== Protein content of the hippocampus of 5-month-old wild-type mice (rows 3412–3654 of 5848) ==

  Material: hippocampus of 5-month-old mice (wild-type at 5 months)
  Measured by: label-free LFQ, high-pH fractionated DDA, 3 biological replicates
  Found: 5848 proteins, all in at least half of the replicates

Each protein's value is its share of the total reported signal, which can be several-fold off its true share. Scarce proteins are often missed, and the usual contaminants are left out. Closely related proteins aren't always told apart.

symbol	accession	protein name	share (ppm)	found in
Arl15	Q8BGR6	ADP-ribosylation factor-like protein 15	9.3	3/3
Plpp6	Q9D4F2	Polyisoprenoid diphosphate/phosphate phosphohydrolase PLPP6	9.3	3/3
Nlgn4l	B0F2B4	Neuroligin 4-like	9.3	3/3
Pomgnt2	Q8BW41	Protein O-linked-mannose beta-1,4-N-acetylglucosaminyltransferase 2	9.3	3/3
Topbp1	Q6ZQF0	DNA topoisomerase 2-binding protein 1	9.2	3/3
Tex2	Q6ZPJ0	Testis-expressed protein 2	9.2	3/3
Slc25a31	Q3V132	ADP/ATP translocase 4	9.2	3/3
Gm20521	D3Z5F7	Bcl-2-like protein 2	9.2	3/3
Adcy1	O88444	Adenylate cyclase type 1	9.2	3/3
Babam2	Q8K3W0	BRISC and BRCA1-A complex member 2	9.2	3/3
Smarce1	O54941	SWI/SNF-related matrix-associated actin-dependent regulator of chromatin subfamily E member 1	9.2	3/3
Spart	Q8R1X6	Spartin	9.1	3/3
Pak5	Q8C015	Serine/threonine-protein kinase PAK 5	9.1	3/3
Adcyap1r1	P70205	Pituitary adenylate cyclase-activating polypeptide type I receptor	9.1	3/3
Nherf2	Q9JHL1	Na(+)/H(+) exchange regulatory cofactor NHE-RF2	9.1	3/3
C1qtnf4	Q8R066	Complement C1q tumor necrosis factor-related protein 4	9.1	3/3
Hexim1	Q8R409	Protein HEXIM1	9.1	3/3
Crbn	Q8C7D2	Protein cereblon	9	3/3
Lrba	Q9ESE1	Lipopolysaccharide-responsive and beige-like anchor protein	9	3/3
Ptgds	O09114	Prostaglandin-H2 D-isomerase	9	3/3
Fkbp1b	Q9Z2I2	Peptidyl-prolyl cis-trans isomerase FKBP1B	9	3/3
Fermt3	Q8K1B8	Fermitin family homolog 3	9	3/3
Anxa4	P97429	Annexin A4	9	3/3
Abcf3	Q8K268	ATP-binding cassette sub-family F member 3	9	3/3
Eif2b2	Q99LD9	Translation initiation factor eIF2B subunit beta	9	3/3
Phka1	P18826	Phosphorylase b kinase regulatory subunit alpha, skeletal muscle isoform	9	3/3
Ufsp2	Q99K23	Ufm1-specific protease 2	9	3/3
Nup62	Q63850	Nuclear pore glycoprotein p62	9	3/3
Akt1	P31750	RAC-alpha serine/threonine-protein kinase	9	3/3
Mgst1	Q91VS7	Microsomal glutathione S-transferase 1	9	3/3
Tecpr2	Q3UH45	Tectonin beta-propeller repeat containing 2	9	3/3
Nsun2	Q1HFZ0	RNA cytosine C(5)-methyltransferase NSUN2	9	3/3
Islr2	Q5RKR3	Immunoglobulin superfamily containing leucine-rich repeat protein 2	9	3/3
S1pr1	O08530	Sphingosine 1-phosphate receptor 1	9	3/3
Gfpt1	P47856	Glutamine--fructose-6-phosphate aminotransferase [isomerizing] 1	9	3/3
Vps13d	B1ART1	Vacuolar protein sorting 13D	8.9	3/3
Pten	O08586	Phosphatidylinositol 3,4,5-trisphosphate 3-phosphatase and dual-specificity protein phosphatase PTEN	8.9	3/3
Jakmip1	Q8BVL9	Janus kinase and microtubule-interacting protein 1	8.9	3/3
Csnk1g3	Q8C4X2	Casein kinase I isoform gamma-3	8.9	3/3
Ilvbl	Q8BU33	2-hydroxyacyl-CoA lyase 2	8.9	3/3
Timm10b	Q9WV96	Mitochondrial import inner membrane translocase subunit Tim10 B	8.9	3/3
Gramd1b	Q80TI0	Protein Aster-B	8.9	3/3
Cisd2	Q9CQB5	CDGSH iron-sulfur domain-containing protein 2	8.9	3/3
Adnp	Q9Z103	Activity-dependent neuroprotector homeobox protein	8.9	3/3
Odr4	Q4PJX1	Protein odr-4 homolog	8.8	3/3
Ppp6r1	Q7TSI3	Serine/threonine-protein phosphatase 6 regulatory subunit 1	8.8	3/3
Mpdu1	Q9R0Q9	Mannose-P-dolichol utilization defect 1 protein	8.8	3/3
Igbp1	Q61249	Immunoglobulin-binding protein 1	8.8	3/3
Rtkn	Q8C6B2	Rhotekin	8.8	3/3
Phkb	Q7TSH2	Phosphorylase b kinase regulatory subunit beta	8.8	3/3
Nbas	E9Q411	Neuroblastoma amplified sequence	8.8	3/3
Cdh10	P70408	Cadherin-10	8.8	3/3
Commd3	Q63829	COMM domain-containing protein 3	8.8	3/3
Ube4a	E9Q735	Ubiquitin conjugation factor E4 A	8.8	3/3
Ybx1	P62960	Y-box-binding protein 1	8.8	3/3
Il1rapl1	P59823	Interleukin-1 receptor accessory protein-like 1	8.7	3/3
Ptpmt1	Q66GT5	Phosphatidylglycerophosphatase and protein-tyrosine phosphatase 1	8.7	3/3
Mrpl11	Q9CQF0	Large ribosomal subunit protein uL11m	8.7	3/3
Gyg1	Q9R062	Glycogenin-1	8.7	3/3
Snx30	Q8CE50	Sorting nexin-30	8.7	3/3
Yif1b	Q9CX30	Protein YIF1B	8.7	3/3
Tinagl1	Q99JR5	Tubulointerstitial nephritis antigen-like	8.7	3/3
Ephb3	P54754	Ephrin type-B receptor 3	8.7	3/3
Golga2	Q921M4	Golgin subfamily A member 2	8.7	3/3
Kyat3	Q71RI9	Kynurenine--oxoglutarate transaminase 3	8.7	3/3
Elfn1	Q8C8T7	Protein ELFN1	8.7	3/3
Pcdhgc3	Q91XX1	Protocadherin gamma-C3	8.7	3/3
Chkb	O55229	Choline/ethanolamine kinase	8.7	3/3
R3hdm1	B9EHE8	R3hdm1 protein	8.7	2/3
Cox20	Q9D7J4	Cytochrome c oxidase assembly protein COX20, mitochondrial	8.7	3/3
Tbc1d5	Q80XQ2	TBC1 domain family member 5	8.7	3/3
Sil1	Q9EPK6	Nucleotide exchange factor SIL1	8.7	2/3
Plbd2	Q3TCN2	Putative phospholipase B-like 2	8.6	3/3
Slit1	Q80TR4	Slit homolog 1 protein	8.6	3/3
Tmcc1	Q69ZZ6	Transmembrane and coiled-coil domains protein 1	8.6	3/3
Ppm1b	P36993	Protein phosphatase 1B	8.6	3/3
Cpsf7	Q8BTV2	Cleavage and polyadenylation specificity factor subunit 7	8.6	3/3
Emc8	O70378	ER membrane protein complex subunit 8	8.6	3/3
Pja1	O55176	E3 ubiquitin-protein ligase Praja-1	8.6	3/3
Cryzl2	Q3UNZ8	Quinone oxidoreductase-like protein 2	8.6	3/3
Rnf40	Q3U319	E3 ubiquitin-protein ligase BRE1B	8.6	3/3
Tomm40l	Q9CZR3	Mitochondrial import receptor subunit TOM40B	8.6	3/3
Eml1	Q05BC3	Echinoderm microtubule-associated protein-like 1	8.6	3/3
Trappc2	Q9CQP2	Trafficking protein particle complex subunit 2	8.5	3/3
Zeb2	Q9R0G7	Zinc finger E-box-binding homeobox 2	8.5	2/3
Kbtbd2	G3X9X1	Kelch repeat and BTB domain-containing protein 2	8.5	3/3
Mrpl2	Q9D773	Large ribosomal subunit protein uL2m	8.5	3/3
RtcA	Q9D7H3	RNA 3'-terminal phosphate cyclase	8.5	3/3
Cacna1c	Q01815	Voltage-dependent L-type calcium channel subunit alpha-1C	8.5	3/3
Traf3	Q60803	TNF receptor-associated factor 3	8.5	3/3
Adpgk	Q8VDL4	ADP-dependent glucokinase	8.5	3/3
Dpp7	Q9ET22	Dipeptidyl peptidase 2	8.5	3/3
Dgkd	E9PUQ8	Diacylglycerol kinase delta	8.5	3/3
Ythdf3	Q8BYK6	YTH domain-containing family protein 3	8.5	3/3
Fyttd1	Q91Z49	UAP56-interacting factor	8.5	3/3
Fam177a1	Q8BR63	Protein FAM177A1	8.5	3/3
Mrpl22	Q8BU88	Large ribosomal subunit protein uL22m	8.5	3/3
Xrn2	Q9DBR1	5'-3' exoribonuclease 2	8.5	3/3
Nudt5	Q9JKX6	ADP-sugar pyrophosphatase	8.4	3/3
Nck1	Q99M51	SH2/SH3 adapter protein Nck1	8.4	3/3
Vti1a	Q5FWJ7	Vesicle transport through interaction with t-SNAREs homolog 1A	8.4	3/3
Mrps35	Q8BJZ4	Small ribosomal subunit protein mS35	8.4	3/3
Cd151	O35566	CD151 antigen	8.4	3/3
Ube2e2/Ube2e3	Q91W82	Ubiquitin-conjugating enzyme E2 E2	8.4	3/3
Prps2	Q9CS42	Ribose-phosphate pyrophosphokinase 2	8.4	3/3
Lims1	Q99JW4	LIM and senescent cell antigen-like-containing domain protein 1	8.4	3/3
Ttpal	Q9D3D0	Alpha-tocopherol transfer protein-like	8.3	3/3
Abhd11	Q8K4F5	sn-1-specific diacylglycerol lipase ABHD11	8.3	3/3
Dhrs7	Q9CXR1	Dehydrogenase/reductase SDR family member 7	8.3	3/3
Xkr4	Q5GH67	XK-related protein 4	8.3	3/3
Igdcc4	Q9EQS9	Immunoglobulin superfamily DCC subclass member 4	8.3	3/3
Pars2	Q8CFI5	Probable proline--tRNA ligase, mitochondrial	8.3	3/3
Yme1l1	O88967	ATP-dependent zinc metalloprotease YME1L1	8.3	3/3
Ylpm1	Q9R0I7	YLP motif-containing protein 1	8.3	3/3
Rnf185	Q91YT2	E3 ubiquitin-protein ligase RNF185	8.3	3/3
Pex11b	Q9Z210	Peroxisomal membrane protein 11B	8.3	3/3
Diaph1	O08808	Protein diaphanous homolog 1	8.3	3/3
Cept1	Q8BGS7	Choline/ethanolaminephosphotransferase 1	8.3	3/3
Serpina1c/Serpina1a	Q00896	Alpha-1-antitrypsin 1-3	8.3	3/3
Rab30	Q923S9	Ras-related protein Rab-30	8.3	3/3
Abhd17b	Q7M759	Alpha/beta hydrolase domain-containing protein 17B	8.3	3/3
Cstf2	Q8BIQ5	Cleavage stimulation factor subunit 2	8.3	3/3
Kcnc3	Q63959	Voltage-gated potassium channel KCNC3	8.3	3/3
Znfx1	Q8R151	NFX1-type zinc finger-containing protein 1	8.3	3/3
Wdr20	Q3ULP2	WD repeat-containing protein 20	8.2	3/3
Srpk1	O70551	SRSF protein kinase 1	8.2	3/3
Ik	Q9Z1M8	Protein Red	8.2	3/3
Selenot	P62342	Thioredoxin reductase-like selenoprotein T	8.2	3/3
Ptprf	A2A8L5	Receptor-type tyrosine-protein phosphatase F	8.2	3/3
Acot2	Q9QYR9	Acyl-coenzyme A thioesterase 2, mitochondrial	8.2	3/3
Utrn	E9Q6R7	Utrophin	8.2	3/3
Slc1a1	P51906	Excitatory amino acid transporter 3	8.2	3/3
Hdgfl2	Q3UMU9	Hepatoma-derived growth factor-related protein 2	8.2	3/3
Lamp2	P17047	Lysosome-associated membrane glycoprotein 2	8.2	3/3
Spire1	Q52KF3	Protein spire homolog 1	8.2	3/3
Zdhhc5	Q8VDZ4	Palmitoyltransferase ZDHHC5	8.2	3/3
Uckl1	Q91YL3	Uridine-cytidine kinase-like 1	8.2	3/3
Grcc10	O35127	Protein C10	8.2	3/3
Sirt5	Q8K2C6	NAD-dependent protein deacylase sirtuin-5, mitochondrial	8.1	3/3
Syt17	Q920M7	Synaptotagmin-17	8.1	3/3
mt-Nd2	P03893	NADH-ubiquinone oxidoreductase chain 2	8.1	3/3
Rpa2	Q62193	Replication protein A 32 kDa subunit	8.1	3/3
Becn1	O88597	Beclin-1	8.1	3/3
Pacsin3	Q99JB8	Protein kinase C and casein kinase II substrate protein 3	8.1	3/3
Gabra5	Q8BHJ7	Gamma-aminobutyric acid receptor subunit alpha-5	8.1	3/3
Pde7b	Q9QXQ1	3',5'-cyclic-AMP phosphodiesterase 7B	8.1	2/3
Evpl	Q9D952	Envoplakin	8.1	3/3
Rmc1	Q8VC42	Regulator of MON1-CCZ1 complex	8.1	3/3
Sars2	Q9JJL8	Serine--tRNA ligase, mitochondrial	8.1	3/3
Sqor	Q9R112	Sulfide:quinone oxidoreductase, mitochondrial	8.1	3/3
Vma21	Q78T54	Vacuolar ATPase assembly integral membrane protein Vma21	8	3/3
Ccdc90b	Q8C3X2	Coiled-coil domain-containing protein 90B, mitochondrial	8	3/3
Prrc1	Q3UPH1	Protein PRRC1	8	3/3
Lysmd2	Q9D7V2	LysM and putative peptidoglycan-binding domain-containing protein 2	8	3/3
Cdip1	Q9DB75	Cell death-inducing p53-target protein 1	8	3/3
Skic2	Q6NZR5	Superkiller complex protein 2	8	3/3
Jakmip2	D3YXK0	Janus kinase and microtubule interacting protein 2	8	3/3
Gid8	Q9D7M1	Glucose-induced degradation protein 8 homolog	8	3/3
Stk11	Q9WTK7	Serine/threonine-protein kinase STK11	8	3/3
Iqcb1	Q8BP00	IQ calmodulin-binding motif-containing protein 1	8	3/3
Slc4a7	F8VQC9	Anion exchange protein	8	3/3
Mvk	Q9R008	Mevalonate kinase	8	3/3
Rras	P10833	Ras-related protein R-Ras	7.9	3/3
Dkk3	Q9QUN9	Dickkopf-related protein 3	7.9	3/3
Rexo2	Q78KL9	Oligoribonuclease, mitochondrial	7.9	3/3
Mtmr12	Q80TA6	Myotubularin-related protein 12	7.9	3/3
Cnnm1	Q0GA42	Metal transporter CNNM1	7.9	3/3
Ddhd1	Q80YA3	Phospholipase DDHD1	7.9	3/3
Ryr3	A2AGL3	Ryanodine receptor 3	7.9	3/3
Slc30a1	Q60738	Proton-coupled zinc antiporter SLC30A1	7.9	3/3
Znf207	Q9JMD0	BUB3-interacting and GLEBS motif-containing protein ZNF207	7.9	3/3
Cnot7	Q60809	CCR4-NOT transcription complex subunit 7	7.8	3/3
Rab3ip	Q68EF0	Rab-3A-interacting protein	7.8	3/3
Gatb	Q99JT1	Glutamyl-tRNA(Gln) amidotransferase subunit B, mitochondrial	7.8	3/3
Sf3b6	P59708	Splicing factor 3B subunit 6	7.8	3/3
Slc20a2	Q80UP8	Sodium-dependent phosphate transporter 2	7.8	3/3
Pcsk2	P21661	Neuroendocrine convertase 2	7.8	3/3
Lrrtm2	Q8BGA3	Leucine-rich repeat transmembrane neuronal protein 2	7.8	3/3
Lmbrd2	Q8C561	G-protein coupled receptor-associated protein LMBRD2	7.8	3/3
Mrpl41	Q9CQN7	Large ribosomal subunit protein mL41	7.8	3/3
Insr	P15208	Insulin receptor	7.8	3/3
Fam171b	Q14CH0	Protein FAM171B	7.8	3/3
Ncoa7	Q6DFV7	Nuclear receptor coactivator 7	7.8	3/3
Ctbp2	P56546	C-terminal-binding protein 2	7.8	3/3
Fbxo6	Q9QZN4	F-box only protein 6	7.8	3/3
Ankmy2	Q3TPE9	Ankyrin repeat and MYND domain-containing protein 2	7.8	3/3
Clcn4	Q61418	H(+)/Cl(-) exchange transporter 4	7.8	3/3
App	P12023	Amyloid-beta precursor protein	7.7	3/3
Prickle1	Q3U5C7	Prickle-like protein 1	7.7	3/3
Itgal	P24063	Integrin alpha-L	7.7	3/3
Mrpl15	Q9CPR5	Large ribosomal subunit protein uL15m	7.7	3/3
Bpgm	P15327	Bisphosphoglycerate mutase	7.7	3/3
Oxa1l	Q8BGA9	Mitochondrial inner membrane protein OXA1L	7.7	3/3
Sap18	O55128	Histone deacetylase complex subunit SAP18	7.7	3/3
S100a16	Q9D708	Protein S100-A16	7.7	3/3
Rp2	Q9EPK2	Protein XRP2	7.7	3/3
Mien1	Q9CQ86	Migration and invasion enhancer 1	7.7	3/3
Cdc23	Q8BGZ4	Cell division cycle protein 23 homolog	7.7	3/3
Ap3s2	Q8BSZ2	AP-3 complex subunit sigma-2	7.7	3/3
Erlin1	Q91X78	Erlin-1	7.7	3/3
Mrpl4	Q9DCU6	Large ribosomal subunit protein uL4m	7.7	3/3
Ppp1r14a	Q91VC7	Protein phosphatase 1 regulatory subunit 14A	7.6	3/3
Pfkfb2	P70265	6-phosphofructo-2-kinase/fructose-2,6-bisphosphatase 2	7.6	3/3
Srp19	Q9D7A6	Signal recognition particle 19 kDa protein	7.6	3/3
Pikfyve	Q9Z1T6	1-phosphatidylinositol 3-phosphate 5-kinase	7.6	3/3
Kdm3b	Q6ZPY7	Lysine-specific demethylase 3B	7.6	3/3
Clpx	Q9JHS4	ATP-dependent clpX-like chaperone, mitochondrial	7.6	3/3
Cuta	Q9CQ89	Protein CutA	7.6	3/3
Arhgdib	Q61599	Rho GDP-dissociation inhibitor 2	7.6	3/3
Dctn6	Q9WUB4	Dynactin subunit 6	7.6	3/3
Hbs1l	Q69ZS7	HBS1-like protein	7.6	3/3
Chchd4	Q8VEA4	Mitochondrial intermembrane space import and assembly protein 40	7.6	3/3
Ppp2r2c	Q8BG02	Serine/threonine-protein phosphatase 2A 55 kDa regulatory subunit B gamma isoform	7.6	3/3
Rab22a	P35285	Ras-related protein Rab-22A	7.6	3/3
Smarcc1	P97496	SWI/SNF complex subunit SMARCC1	7.6	3/3
Mtcl1	Q3UHU5	Microtubule cross-linking factor 1	7.6	3/3
Rpl37a	P61514	Large ribosomal subunit protein eL43	7.5	3/3
Exoc6	Q8R313	Exocyst complex component 6	7.5	3/3
Bicd2	Q921C5	Protein bicaudal D homolog 2	7.5	3/3
Gprin3	Q8BWS5	G protein-regulated inducer of neurite outgrowth 3	7.5	3/3
Wdr45	Q91VM3	WD repeat domain phosphoinositide-interacting protein 4	7.5	3/3
Kif4	P33174	Chromosome-associated kinesin KIF4	7.5	3/3
GOLGA7B	Q9D428	Golgin subfamily A member 7B	7.5	3/3
Slc4a8	Q8JZR6	Electroneutral sodium bicarbonate exchanger 1	7.5	3/3
Dcxr	Q91X52	L-xylulose reductase	7.5	3/3
Mipep	A6H611	Mitochondrial intermediate peptidase	7.5	3/3
Hace1	Q3U0D9	E3 ubiquitin-protein ligase HACE1	7.5	3/3
Tra2a	Q6PFR5	Transformer-2 protein homolog alpha	7.5	3/3
Snrpb2	Q9CQI7	U2 small nuclear ribonucleoprotein B''	7.5	3/3
Sdc3	Q64519	Syndecan-3	7.5	3/3
Spata2l	Q8BNN1	Spermatogenesis-associated protein 2-like protein	7.5	3/3
Crtac1	Q8R555	Cartilage acidic protein 1	7.5	3/3
Nup214	Q80U93	Nuclear pore complex protein Nup214	7.4	3/3
Hikeshi	Q9DD02	Protein Hikeshi	7.4	3/3
Slc25a42	Q8R0Y8	Mitochondrial coenzyme A transporter SLC25A42	7.4	3/3
Phlpp1	Q8CHE4	PH domain leucine-rich repeat-containing protein phosphatase 1	7.4	3/3
Prkra	Q9WTX2	Interferon-inducible double-stranded RNA-dependent protein kinase activator A	7.4	3/3
Crot	Q9DC50	Peroxisomal carnitine O-octanoyltransferase	7.4	3/3
Spryd7	Q3TFQ1	SPRY domain-containing protein 7	7.4	3/3
Isca1	Q9D924	Iron-sulfur cluster assembly 1 homolog, mitochondrial	7.4	3/3
Acbd3	Q8BMP6	Golgi resident protein GCP60	7.4	3/3
Hcn4	O70507	Potassium/sodium hyperpolarization-activated cyclic nucleotide-gated channel 4	7.4	3/3
Kyat1	Q8BTY1	Kynurenine--oxoglutarate transaminase 1	7.3	3/3